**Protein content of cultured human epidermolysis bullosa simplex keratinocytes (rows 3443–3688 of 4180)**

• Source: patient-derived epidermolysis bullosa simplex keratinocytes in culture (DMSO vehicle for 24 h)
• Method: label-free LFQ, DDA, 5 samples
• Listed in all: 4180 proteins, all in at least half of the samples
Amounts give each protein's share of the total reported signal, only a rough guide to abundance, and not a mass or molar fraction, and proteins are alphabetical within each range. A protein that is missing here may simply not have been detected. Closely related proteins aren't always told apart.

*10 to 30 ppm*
ABR; ACTR5; ADGRE5; ALKBH5; APAF1; ARAF; ARL2BP; ATG7; ATXN3; BAD; BCL2L1; BIN1; BMP2K; BOLA3; BPI; C11orf54; C17orf75; C6orf132; CC2D1B; CCDC12; CCDC134; CDC26; CDC37L1; CDK17; CEP41; CES2.
CHAF1B; CLPTM1L; CNOT10; CORO7; COX20; CPSF4; CRELD2; CRLF3; CTNNBIP1; CYB5A; DHRS7B; DNASE2; DOCK1; DUSP23; EARS2; EHBP1; EPCAM; ERBIN; FBXO7; FMNL2; FNDC3B; GNAQ; GOLGA1; GOLM1; GOLPH3; GPATCH4.
GPR180; H2AC4/H2AC7; HDDC3; HELZ2; HPF1; ICAM1; IFI44L; IFT27; IL1A; INTS2; IRF9; ITPKC; KCMF1; KIF1C; LEMD2; LPIN1; LPIN3; LRRC57; LRRC8C; MAP2K4; MAP3K7; MAP7; MBD3; MBP; MCAT; METTL1.
METTL13; METTL16; MFN1; MLST8; MORC3; MRPL54; MRPS14; MRPS28; MRTFB; MT-CO2; MTMR1; MTPAP; MVB12A; MZT2B; NADK2; NBN; NCOR1; NDUFA12; NDUFA2; NDUFB8; NEDD4; NEFH; NFIC; NFKBIB; NHSL3; NLRP1.
NT5C3A; NUP35; ORC5; ORMDL2; PANK2; PANX1; PCSK9; PHKG2; PIK3C2A; PNKP; POLR2J/POLR2J3/POLR2J2; PPAN; PPP2R5A; PPP2R5C; PPP4R2; PREPL; PRMT7; PSMG3; PTPN6; PUM2; QSOX2; RABGAP1L; RBM19; RBM42; REL; RETSAT.
RING1; RINT1; RMDN3; RNF214; RPS6KB1; RPTOR; SAMD4B; SCAF1; SCAF11; SEC61G; SEPTIN6; SERPINE2; SFSWAP; SGTB; SH3PXD2B; SLC30A7; SLC35A4; SLC4A1AP; SMARCAD1; SMARCB1; SPRYD4; STAT5B/STAT5A; STRIP1; SVIL; SYPL1; SZRD1.
TBC1D10B; TBC1D5; TCP11L1; TFPI2; TIMMDC1; TJAP1; TMEM40; TMTC3; TOM1L2; TRADD; TRAPPC11; TRIM32; UQCR10; URB1; UTP3; VIRMA; VPS37B; VPS53; VTI1A; WAC; WBP2; WIPI2; ZC3H11A; ZC3H7A; ZFYVE19; ZNF451.
ZNF638.

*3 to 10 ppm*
ABCC1; ANTXR2; APOO; ARHGEF18; ATP6V1D; CALCOCO2; CASK; CCN1; CFAP20; CLPTM1; COX7C; CRYZL1; CSNK1G2/CSNK1G3/CSNK1G1; CUEDC2; CYP51A1; DEF6; DESI1; DVL1/DVL1P1; ECSIT; EHMT2; ELMO2; FST; GPC1; GTF2H1; HAUS3; HMG20A; HMMR; HSPG2.
IMP3; KNSTRN; KTI12; LBR; LHPP; MAIP1; MBOAT2; MCC; MCRIP1; MED20; MPDU1; MYD88; NAA30; NEK7; NF1; NKRF; NR3C1; NTPCR; PARP12; PDPK1/PDPK2P; PHKB; PIGK; RAPH1; RBM34; RSL24D1; SAMD9; SDAD1; SLC38A1.
SPECC1L; SPRR1B/SPRR1A; TNFRSF10A; TPRKB; UTP23; VAMP7; WDR13.